== Tubulin beta-1 chain (TUBB1), Homo sapiens [Q9H4B7] ==

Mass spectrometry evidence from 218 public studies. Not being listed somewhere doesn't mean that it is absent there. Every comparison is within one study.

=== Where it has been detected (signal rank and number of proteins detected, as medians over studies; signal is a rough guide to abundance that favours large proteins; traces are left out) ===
• platelets [#17 of 3100 (7 studies, 10 to 45)]
• blood platelets [#20 of 2600 (4 studies, 17 to 22)]
• anterior lens capsule [#49 of 5500 (1 study)]
• melanoma [#60 of 4800 (1 study)]
• cerebral thrombus [#37 of 530 (1 study)]
• temporal lobe [#110 of 3800 (1 study)]
• urinary bladder [#75 of 1600 (1 study)]
• occipital cortex [#130 of 3800 (1 study)]
• blood [#130 of 3400 (1 study)]
• parietal cortex [#140 of 3700 (1 study)]
• brain [#160 of 3800 (3 studies, 140 to 4200)]
• leukocytes [#80 of 880 (1 study)]
• frontal cortex [#200 of 3700 (3 studies, 74 to 1800)]
• pancreatic β-like cell spheroids [#170 of 2400 (1 study)]
• white blood cells [#160 of 2100 (2 studies, 120 to 200)]
• intermediate monocytes [#240 of 4100 (1 study)]
• fibroblasts (Homo sapiens with Murine respirovirus) [#320 of 7300 (1 study)]
• Huh1 cells [#300 of 5900 (2 studies, 290 to 310)]
• C-33 A cells [#150 of 1400 (1 study)]
• head and neck squamous cell carcinoma tumor [#400 of 9200 (1 study)]
• motor cortex [#260 of 3000 (1 study)]
• iPSC-derived neural stem cells (Homo sapiens with Zika virus) [#200 of 1500 (1 study)]
• SiHa cells [#190 of 1400 (1 study)]
• iPSC-derived neural stem cells [#210 of 1500 (1 study)]
• thrombus [#230 of 1800 (2 studies, 120 to 340)]
• iPSC-derived neural stem cells (Homo sapiens with Dengue virus) [#230 of 1500 (1 study)]
• lung fibroblasts on scaffold [#120 of 390 (1 study)]
• bone marrow plasma cells [#310 of 2800 (1 study)]
• HCC827 cells [#180 of 960 (1 study)]
• occipital artery [#410 of 4200 (1 study)]
• medulla oblongata [#360 of 2900 (1 study)]
• appendix [#300 of 2000 (1 study)]
• middle temporal gyrus [#390 of 3200 (1 study)]
• fibroblasts [#600 of 7000 (2 studies, 320 to 870)]
• mural thrombus [#300 of 1700 (1 study)]
• sensorimotor cortex [#420 of 3200 (1 study)]
• OE19 cells [#420 of 3200 (1 study)]
• alveolar type 2 epithelial cells [#380 of 2600 (1 study)]
• spleen [#440 of 3200 (1 study)]
• peripheral blood leukemia cells [#610 of 5600 (3 studies, 210 to 2000)]
• medulloblastoma tumor [#740 of 8300 (1 study)]
• NCI-H23 cells [#640 of 6100 (2 studies, 350 to 930)]
• medulloblastoma [#740 of 7700 (2 studies, 720 to 760)]
• trophoblast stem cells [#650 of 4400 (1 study)]
• endometrium [#660 of 4000 (1 study)]
• adrenal medulla [#530 of 2400 (1 study)]
• blood neutrophils [#670 of 3500 (4 studies, 470 to 2600)]
• monocytes [#680 of 3400 (2 studies, 180 to 1200)]
• CD34+ bone marrow cells [#760 of 4100 (1 study)]
• HFFF-TERT fibroblasts (Homo sapiens with Human betaherpesvirus 5) [#1000 of 7000 (2 studies, 880 to 1100)]
• cerebellum [#730 of 3600 (2 studies, 200 to 1300)]
• blood serum [#280 of 540 (2 studies, 240 to 330)]
• placenta [#630 of 2500 (1 study)]
• trophectoderm-like cells [#1200 of 8600 (1 study)]
• peripheral blood mononuclear cells [#970 of 5500 (4 studies, 610 to 2900)]
• tonsil [#610 of 2200 (1 study)]
• semen [#560 of 1800 (1 study)]
• MO3.13 cells [#570 of 1600 (3 studies, 530 to 730)]
• blood plasma [#350 of 530 (9 studies, middle half 280 to 350)]
• thyroid [#700 of 2000 (2 studies, 520 to 870)]
• prostate [#640 of 1600 (2 studies, 420 to 870)]
• PANC-1 cells [#1100 of 4100 (2 studies, 120 to 2000)]
• fibroblasts (Homo sapiens with human cytomegalovirus) [#1400 of 6600 (1 study)]
• HFFF-TERT fibroblasts (Homo sapiens with Vaccinia virus) [#1400 of 6900 (2 studies, 1300 to 1600)]
• HFFF-TERT fibroblasts [#1500 of 6900 (2 studies, 1300 to 1600)]
• iPSC-derived dopaminergic neurons [#2000 of 8800 (1 study)]
• trophectoderm stem cells [#1200 of 3000 (1 study)]
• temporal artery [#1400 of 4200 (1 study)]
• HEK293T cells (Homo sapiens with Severe acute respiratory syndrome coronavirus 2) [#1600 of 5200 (1 study)]
• CD4+CCR6+ T cells [#1600 of 5000 (1 study)]
• glioblastoma [#2200 of 8300 (2 studies, 2100 to 2300)]
• adrenal gland [#1900 of 6300 (3 studies, 1000 to 2400)]
• small airway [#1300 of 2600 (1 study)]
• peripheral blood leukocytes [#1600 of 4100 (1 study)]
• HFFF-TERT fibroblasts (Homo sapiens with human cytomegalovirus) [#1900 of 5800 (1 study)]
• monocyte-derived dendritic cells [#1200 of 2100 (1 study)]
• peripheral blood AML blasts [#1900 of 5500 (1 study)]
• AGS cells [#1900 of 5300 (3 studies, 1700 to 2300)]
• vertebra [#2100 of 5700 (1 study)]
• testis [#1200 of 2000 (1 study)]
• skeletal muscle [#1700 of 3500 (2 studies, 1200 to 2200)]
• mesenchymal stem cells [#1500 of 2700 (1 study)]
• vertebra bone marrow [#2200 of 5400 (1 study)]
• myotubes [#2100 of 4800 (1 study)]
• decidua [#1300 of 1900 (1 study)]
• subcutaneous adipose tissue [#2100 of 4800 (2 studies, 1300 to 2800)]
• pelvis [#2200 of 5400 (1 study)]
• RPMI 8226 cells [#2200 of 4900 (1 study)]
• thoracic aorta [#2700 of 6800 (1 study)]
• retina [#2100 of 4100 (2 studies, 34 to 4200)]
• skull [#2200 of 4200 (2 studies)]
• pluripotent stem cell-derived neurons [#2100 of 4100 (1 study)]
• hepatocyte spheroids [#2100 of 3700 (1 study)]
• HEL cells [#2600 of 5500 (1 study)]
• monocyte-derived macrophages [#2500 of 5000 (2 studies, 1700 to 3300)]
• LP-1 cells [#3200 of 8100 (1 study)]
• NCI-H929 cells [#3300 of 8500 (1 study)]
• fibroblasts (Homo sapiens with Human betaherpesvirus 5) [#3000 of 6900 (1 study)]
• THP-1 macrophages [#2900 of 6300 (2 studies, 2300 to 3500)]
• JJN-3 cells [#3400 of 8400 (1 study)]
• hippocampus [#2400 of 4100 (1 study)]
• THP-1 macrophages (Homo sapiens with Vaccinia virus) [#3200 of 7200 (1 study)]
• transplanted colon organoids [#3100 of 6700 (1 study)]
• BeWo b30 cells [#2200 of 3300 (1 study)]
• liver metastasis [#3300 of 7000 (1 study)]
• prefrontal cortex [#3600 of 8500 (1 study)]
• MM.1S cells [#3000 of 5700 (2 studies, 2400 to 3500)]
• QBI-293 cells [#3300 of 7000 (1 study)]
• AML blasts [#3100 of 5800 (2 studies, 1900 to 4300)]
• lung [#3800 of 8800 (3 studies, 2000 to 3900)]
• colon goblet cells [#3400 of 6800 (1 study)]
• OPM-2 cells [#3900 of 8100 (1 study)]
• brain organoids (Homo sapiens with Oropouche virus) [#3100 of 5200 (1 study)]
• KMS-34 cells [#3000 of 4700 (1 study)]
• CD34+ hematopoietic stem/progenitor cells [#3600 of 7000 (1 study)]
• H4 cells [#3200 of 5100 (1 study)]
• NCI-H292 cells [#3600 of 6000 (1 study)]
• pelvis bone marrow [#3500 of 5500 (1 study)]
• SUM159PT cells [#3600 of 5500 (1 study)]
• OV81.2 cells [#4200 of 7200 (1 study)]
• blood outgrowth endothelial cells [#4600 of 8300 (1 study)]
• valve interstitial cells [#4400 of 7600 (1 study)]
• liver [#4300 of 7000 (3 studies, 1100 to 4900)]
• SW480 cells [#4400 of 7200 (2 studies, 2300 to 6400)]
• LS1034 cells [#4700 of 7900 (1 study)]
• mobilized peripheral blood CD34+ cells [#4900 of 8300 (1 study)]
• placenta barrier model [#4600 of 7000 (1 study)]
• K562 cells [#4900 of 7700 (3 studies, 4600 to 5700)]
• breast [#4900 of 7300 (1 study)]
• colon organoids [#5000 of 7500 (1 study)]
• OCI-Ly1 cells [#5200 of 7900 (1 study)]
• RKO cells [#5000 of 7300 (1 study)]
• endothelial colony forming cells [#5500 of 8300 (1 study)]
• leukemic stem/progenitor cells [#5400 of 7800 (1 study)]
• cardiac endothelial cells [#5600 of 8400 (1 study)]
• liver endothelial cells [#5700 of 8400 (1 study)]
• ovarian tumor [#5900 of 8900 (1 study)]

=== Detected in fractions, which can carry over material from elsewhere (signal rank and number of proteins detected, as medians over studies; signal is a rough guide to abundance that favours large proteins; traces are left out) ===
• retina, extracellular vesicles [#23 of 1300 (1 study)]
• platelets, extracellular vesicles [#22 of 570 (2 studies, 13 to 32)]
• blood serum, peptide fraction [#18 of 140 (1 study)]
• platelets, secretome [#77 of 1900 (1 study)]
• HEK293 cells, extracellular vesicles [#63 of 770 (1 study)]
• neuroblastoma xenograft, plasma membrane [#160 of 4300 (1 study)]
• hemodialysis filter membrane eluate, eluate [#94 of 1000 (1 study)]
• A3.01 cells, extracellular vesicles [#90 of 770 (1 study)]
• fibroblasts, cytosol (Homo sapiens with Murine respirovirus) [#260 of 5900 (1 study)]
• fibroblasts, cytosol [#270 of 6100 (1 study)]
• blood plasma, extracellular vesicles [#110 of 910 (10 studies, middle half 54 to 170)]
• H69AR cells, membranes [#150 of 830 (1 study)]
• MDA-MB-231 cells, extracellular vesicles [#200 of 1500 (2 studies, 160 to 240)]
• bone marrow, extracellular vesicles [#180 of 950 (1 study)]
• brain microvascular endothelial cells, extracellular vesicles [#300 of 2200 (2 studies, 280 to 320)]
• RL95-2 cells, extracellular vesicles [#250 of 1400 (1 study)]
• Man-13 embryonic stem cells, culture medium [#350 of 2300 (1 study)]
• MRC-5 cells, membranes [#230 of 870 (1 study)]
• blood plasma, depleted of abundant proteins [#380 of 2200 (5 studies, 34 to 620)]
• MOLM-14 cells, extracellular vesicles [#470 of 2800 (1 study)]
• MCF-7 cells, extracellular vesicles [#450 of 2100 (1 study)]
• breast adipose tissue, extracellular vesicles [#510 of 2300 (1 study)]
• HEK293T cells, extracellular vesicles [#630 of 2500 (1 study)]
• KE-37 cells, centrosomes [#760 of 3000 (1 study)]

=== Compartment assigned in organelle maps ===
• cytosol [NCI-H1568 cells, NCI-H2009 cells, NCI-H727 cells]

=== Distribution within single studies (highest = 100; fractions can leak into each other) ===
• pleura cancer cell lines 100, thyroid cancer cells 85, bone cancer cell lines 83, kidney cancer cell lines 80, down to large intestine cancer cell lines 48
• MOLM-16 cells 100, NOMO-1 cells 29, K562 cells 28
• fractions of MDA-MB-231 cells: small extracellular vesicles 100, motile vesicles 32, large extracellular vesicles 28, blebbisomes 10

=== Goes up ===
• activated platelet-rich plasma vs platelet-poor plasma, in blood plasma fractions of elderly patients after depletion of abundant proteins: 12x (n=32)
• differentiated cells vs stem cells, in differentiated epithelial cells of human colon organoids grown in vitro vs stem cells of human colon organoids grown in vitro: 1.5x (n=3)
• sodium butyrate (0.5 mM, 5 days) vs undifferentiated, in human HL-60 clone 15 cells: 2.2x (n=4)
• sodium butyrate plus IL-5 (5 days) vs undifferentiated, in human HL-60 clone 15 cells: 2x (n=4)
• PSTK knockout vs wild type, in human HT-1080 cells: 1.9x (n=5)
• FAM134A/B/C triple knockout vs wild type, in day-12 induced neurons derived from human H9 embryonic stem cells: 1.4x (n=3)
• FAM134A/B/C, TEX264 and CCPG1 quintuple knockout vs wild type, in day-12 induced neurons derived from human H9 embryonic stem cells: 1.6x (n=3)
• CCPG1 loss added to FAM134A/B/C and TEX264 quadruple knockout (quintuple vs quadruple knockout), in day-12 induced neurons derived from human H9 embryonic stem cells: 1.4x (n=3)
• 9 days of differentiation vs undifferentiated iPSCs, in human iPSC-derived NGN2-induced glial-free excitatory neurons (igNeurons) differentiated from iPSCs: 8x (n=3)
• day 15 vs day 9 of differentiation, in human iPSC-derived NGN2-induced glial-free excitatory neurons (igNeurons) differentiated from iPSCs: 1.6x (n=3)
• day 40 neurons vs undifferentiated iPSCs, in human iPSC-derived NGN2-induced glial-free excitatory neurons (igNeurons) differentiated from iPSCs: 16x (n=3)
• aneurysm tissue without thrombus vs control aorta, in infrarenal abdominal aorta tissue from human adults: 13x (n=5)
• day 7 of neuronal differentiation vs undifferentiated iPSCs, in human KOLF2.1J iPSCs differentiated into neurons in culture: 4.6x (n=5)
• day 10 of neuronal differentiation vs undifferentiated iPSCs, in human KOLF2.1J iPSCs differentiated into neurons in culture: 6.2x (n=5)
• day 21 of neuronal differentiation vs undifferentiated iPSCs, in human KOLF2.1J iPSCs differentiated into neurons in culture: 8.6x (n=5)
• day 28 of neuronal differentiation vs undifferentiated iPSCs, in human KOLF2.1J iPSCs differentiated into neurons in culture: 8.2x (n=5)
• ATP6V1E1 knockdown vs non-targeting control, in lysosomes isolated by Lyso-IP from human K562 CRISPRi cells (total lysosomal extract): 1.3x (n=3)
• imatinib-resistant ImR vs parental K562, both drug-free, in human K562 chronic myeloid leukemia cells and their imatinib-resistant derivative ImR: 1.4x (n=4)
• TGF-β1 (10 days) vs untreated, in human MCF10A cells: 1.6x (n=2)
• palbociclib (7 days) vs DMSO, in serum-containing medium, in human MDA-MB-231 breast cancer cells: 2.2x (n=2)
• palbociclib (7 days) vs DMSO, serum-free medium for the last 24 h, in human MDA-MB-231 breast cancer cells: 1.7x (n=3)
• E14 (1 µM, 18 h) vs DMSO, in human MM.1S multiple myeloma cells: 1.8x (n=4)
• IGF1 supplementation vs none, day 5 of differentiation, in primary human myotubes differentiated in culture from skeletal muscle myoblasts in serum-free medium: 1.5x (n=4)
• 2 days after wounding vs 1 day after wounding, in full-thickness skin biopsies from leg wounds of healthy older adults: 1.9x (n=14)
• periprosthetic joint infection vs non-infectious arthroplasty failure, in sonicate fluid from arthroplasty components removed at revision surgery from people: 2.8x (n=24)
• hypoxia vs normoxia, both at pH 6.4, in human SW1222 colorectal cancer cells: 2.1x (n=3)
• acidic pH 6.4 vs pH 7.4, both in hypoxia, in human SW1222 colorectal cancer cells: 2.2x (n=3)
• hypospermatogenesis vs obstructive azoospermia with normal spermatogenesis, in formalin-fixed paraffin-embedded testis biopsies from men with azoospermia: 1.8x (n=9)
• Sertoli cell only syndrome vs obstructive azoospermia with normal spermatogenesis, in formalin-fixed paraffin-embedded testis biopsies from men with azoospermia: 6.4x (n=9)
• reconditioning with whole blood vs decellularized, in tissue-engineered human veins: 4.8x (n=15)

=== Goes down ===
• adrenocortical tumour vs normal adrenal tissue, in adrenal gland tissue from children: 4.1x (n=32)
• 7 days storage vs immediate processing, citrate tube, in large extracellular vesicles isolated from blood plasma of healthy adults: 5.8x (n=3)
• triple-negative breast tumor vs matched adjacent non-tumor tissue, in surgically resected breast tissue from patients with triple-negative breast cancer: 2.5x (n=9)
• FBL knockdown vs scrambled control, 96 h, in cultured human cells: 1.4x (n=3)
• STM METTL3 inhibitor vs DMSO, in cultured human cells: 1.4x (n=4)
• auxin-induced UPF1 depletion (18 h) vs DMSO, in human HCT116 cells with auxin-inducible degron-tagged UPF1: 1.7x (n=5)
• palbociclib (7 days) vs DMSO, in serum-free culture medium of human MDA-MB-231 breast cancer cells: 2x (n=3)
• doxycycline-induced EWSR1-FLI1 knockdown vs untreated, in human MHH-ES-1 Ewing sarcoma cells with doxycycline-inducible EWSR1-FLI1 shRNA: 1.7x (n=3)
• wheldone (1 µM, 24 h) vs DMSO, in human OVCAR3 ovarian cancer cells: 1.6x (n=3)

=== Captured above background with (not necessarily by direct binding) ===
• guanidine-extracted ECM-enriched fraction vs tissue lysis buffer soluble fraction, in engineered vascular tissues (fibrin-based 3D hydrogels) from primary human aortic smooth muscle cells, deglycosylated: 5x (n=7)

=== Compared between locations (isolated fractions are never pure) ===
• primary adipocytes vs stromal vascular fraction, in Homo sapiens: 3.3x lower (n=7)
• blood outgrowth endothelial cells vs umbilical vein endothelial cells, both untreated, in Homo sapiens: 2.7x higher (n=3)
• cultured fibroblasts vs cultured keratinocytes, in Homo sapiens: 21x lower (n=5)
• fibroblastic foci vs IPF alveoli, in laser-capture microdissected formalin-fixed lung tissue from humans: quantified only in IPF alveoli (n=12)
• MoVes vs small EVs, in extracellular vesicles from human MDA-MB-231 breast cancer cells: 3x lower (n=3)

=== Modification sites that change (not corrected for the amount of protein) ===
• Y55 phosphotyrosine (Q9H4B7): CRP-XL (10 µg/ml, 5 min) vs resting, in washed blood platelets from healthy adult volunteers: 1.9x higher (n=5)